## Equus caballus UPF1 – UPF1 RNA helicase and ATPase [A0A9L0R6B9]

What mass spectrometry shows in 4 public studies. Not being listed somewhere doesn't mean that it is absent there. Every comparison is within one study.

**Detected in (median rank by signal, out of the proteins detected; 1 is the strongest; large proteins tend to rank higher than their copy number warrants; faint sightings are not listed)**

  myofibroblasts — rank 680 of 3200 (1 study)
  left ventricle — rank 1300 of 4500 (1 study)
  right ventricle — rank 1300 of 4600 (1 study)
  left atrium — rank 1300 of 4500 (1 study)
  right atrium — rank 1300 of 4800 (1 study)
  articular cartilage — rank 1500 of 3000 (1 study)
  deep digital flexor tendon — rank 1800 of 3900 (1 study)
  common digital extensor tendon — rank 1800 of 3800 (1 study)
  superficial digital flexor tendon — rank 2000 of 4600 (1 study)